# Neugrin (Ngrn), Mus musculus

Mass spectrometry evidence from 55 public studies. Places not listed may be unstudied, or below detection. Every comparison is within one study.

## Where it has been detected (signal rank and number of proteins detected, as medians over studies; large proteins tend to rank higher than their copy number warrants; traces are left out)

* hepatoma cells; rank 1700 of 8600 (1 study)
* pancreatic cancer cells; rank 2600 of 7100 (1 study)
* Hepa 1-6 cells; rank 2700 of 7800 (1 study)
* CGR8 cells; rank 2500 of 6000 (1 study)
* hepatocytes; rank 2900 of 5300 (2 studies, 1300 to 4400)
* pluripotent stem cells; rank 3400 of 7000 (1 study)
* RAW264.7 cells; rank 3200 of 6200 (1 study)
* embryonic stem cells; rank 3200 of 6100 (13 studies, middle half 3000 to 4700)
* large intestine; rank 3700 of 7300 (1 study)
* C2C12 cells; rank 3800 of 7200 (1 study)
* full-grown oocytes; rank 2900 of 4200 (1 study)
* mast cells; rank 4000 of 6600 (1 study)
* Neuro-2a cells; rank 4200 of 7200 (2 studies, 3700 to 4800)
* J774A.1 cells; rank 3900 of 5900 (1 study)
* NIH-3T3 cells; rank 4000 of 6200 (2 studies, 3700 to 4400)
* embryonic fibroblasts; rank 4300 of 6900 (4 studies, 3600 to 4700)
* CD8+ T cells; rank 4500 of 7300 (2 studies, 4400 to 4600)
* mini-oocytes; rank 4100 of 6000 (1 study)
* immortalized bone marrow-derived macrophages; rank 4200 of 6300 (1 study)
* kidney tubules; rank 4400 of 6600 (1 study)
* neuroblastoma tumor; rank 5200 of 8200 (2 studies, 3800 to 6600)
* ML-1 cells; rank 4900 of 7100 (1 study)

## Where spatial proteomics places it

* mitochondrion; E14TG2a cells

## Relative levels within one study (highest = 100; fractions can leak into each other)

* heart 100, liver 66, kidney 63, large intestine 59, down to gonadal adipose tissue 36
* fractions of 4T1 cells: motile vesicles 100, blebbisomes 72, 2800 g pellet 6, large extracellular vesicles 3

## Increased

* LPS + IL-4 stimulation vs naive, in primary B cells from mouse lymph nodes, activated in culture: 3.5× (n=3)
* activated vs naive, in primary B cells from mouse lymph nodes: 9.7× (n=3)
* TLR9 ligand added vs none, in wild-type B cells stimulated with anti-IgM and anti-CD40, in splenic CD23+ B cells from mice, purified and stimulated in vitro: 1.4× (n=4)
* TLR9 ligand added vs none, in Rock1 knockout B cells stimulated with anti-IgM and anti-CD40, in splenic CD23+ B cells from mice, purified and stimulated in vitro: 1.4× (n=4)
* anti-CD40 + IL-4 (40 h) vs naive, in B cells purified from lymph nodes of adult C57BL/6 mice: 2.9× (n=3)
* anti-IgM (40 h) vs naive, in B cells purified from lymph nodes of adult C57BL/6 mice: 3.6× (n=3)
* anti-IgM + anti-CD40 (40 h) vs naive, in B cells purified from lymph nodes of adult C57BL/6 mice: 4.6× (n=3)
* anti-IgM + anti-CD40 + IL-4 (40 h) vs naive, in B cells purified from lymph nodes of adult C57BL/6 mice: 5.2× (n=3)
* anti-IgM + IL-4 (40 h) vs naive, in B cells purified from lymph nodes of adult C57BL/6 mice: 4× (n=3)
* CD3/CD28 activation for 24 h vs non-stimulated, empty vector, in primary CD4+ T cells from mice transduced with an empty vector: 2× (n=4)
* CD3/CD28 activation for 48 h vs non-stimulated, empty vector, in primary CD4+ T cells from mice transduced with an empty vector: 2.2× (n=4)
* CD3/CD28 stimulation for 48 h vs not stimulated, Foxk1 knockout, in CD8+ T cells from wild-type mice: 1.6× (n=4)
* wild-type C. rodentium-attached cells (6 dpi) vs uninfected, in EpCAM+ colonic epithelial cells sorted from distal colon of C57BL/6 mice: 1.3× (n=3)
* CRM12 C. rodentium-attached cells (6 dpi) vs uninfected, in EpCAM+ colonic epithelial cells sorted from distal colon of C57BL/6 mice: 1.4× (n=3)
* wild-type Citrobacter rodentium infection vs uninfected, in intestinal epithelial cells isolated from the colon of mice: 1.7× (n=2)
* liver-specific Lonp1 knockout vs wild type, in liver of mice: 4.4× (n=3)

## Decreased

* Myc knockout vs control, in splenic follicular B cells from mice, sorted and activated in culture with anti-IgM and IL-4 for 24 h: 1.7× (n=3)
* rapamycin vs no rapamycin, both with anti-IgM + anti-CD40 + IL-4, in primary B cells from mouse lymph nodes, activated in culture: 2.1× (n=3)
* mTOR inhibitor (5 days) vs normal E4.5, in single pre-implantation mouse embryos: quantified only in E4.5 normal (n=4)
* C. rodentium-attached vs non-attached cells, CRM12 infection at 6 dpi, in EpCAM+ colonic epithelial cells sorted from distal colon of C57BL/6 mice: 1.3× (n=3)
* cycloheximide (12 h) vs untreated (12 h), in cultured early preimplantation embryos of mice: quantified only in Control 12 h (n=2)
* hypoxia (2% O2, 7 days) vs normoxia (20% O2), in mouse E14 embryonic stem cells cultured without feeders: 2.1× (n=2)
* Ctu1 knockout vs control, both with 50 nM rapamycin, in mouse EPP2 pancreatic cancer cells with doxycycline-induced Cas9: 1.7× (n=5)
* Elp3 knockout vs control, both with 50 nM rapamycin, in mouse EPP2 pancreatic cancer cells with doxycycline-induced Cas9: 2.1× (n=5)
* IgE and IL-33 vs untreated, in cultured primary mouse mast cells: 2× (n=4)
* IL-4 and IL-33 vs untreated, in cultured primary mouse mast cells: 1.7× (n=4)
* IgE, IL-4 and IL-33 vs untreated, in cultured primary mouse mast cells: 2.2× (n=4)
* 4F mini-oocytes (day 21) vs in vivo fully grown oocytes, in oocyte-like cells (mini-oocytes) induced in culture from mouse embryonic stem cells vs fully grown oocytes collected from ovaries of mice: 1.8× (n=3)
* 8F mini-oocytes (day 21) vs in vivo fully grown oocytes, in oocyte-like cells (mini-oocytes) induced in culture from mouse embryonic stem cells vs fully grown oocytes collected from ovaries of mice: 2× (n=3)
* heat stress vs control, in mouse RAW264.7 macrophage cells: 3.2× (n=3)
* Pkp2 conditional knockout vs control, in right ventricle of mice: 1.6× (n=5)

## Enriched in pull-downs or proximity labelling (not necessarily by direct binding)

* FUS pull-down vs control pull-down, in affinity pull-downs from cultured mouse cells: 4.6× (n=4)
* NET RNA probe pull-down vs FLUC RNA probe pull-down, in lysates of differentiated mouse Neuro-2a cells: 3.2× (n=4)
* wild-type SFPQ pull-down vs empty vector, in co-immunoprecipitations from mouse N2A cells expressing HA-tagged human SFPQ variants or empty vector: 6.4× (n=4)
* altSFPQ pull-down vs empty vector, in co-immunoprecipitations from mouse N2A cells expressing HA-tagged human SFPQ variants or empty vector: 4.2× (n=4)
* NLS-truncated SFPQ pull-down vs empty vector, in co-immunoprecipitations from mouse N2A cells expressing HA-tagged human SFPQ variants or empty vector: 4.2× (n=4)
* wild-type SFPQ pull-down vs empty vector, both under oxidative stress, in co-immunoprecipitations from mouse N2A cells expressing HA-tagged human SFPQ variants or empty vector: 2.6× (n=4)
* NLS-truncated SFPQ pull-down vs empty vector, both under oxidative stress, in co-immunoprecipitations from mouse N2A cells expressing HA-tagged human SFPQ variants or empty vector: 2.9× (n=4)

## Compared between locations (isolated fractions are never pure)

* MoVes vs large EVs, in extracellular vesicles from mouse 4T1 breast cancer cells: 27× higher (n=3)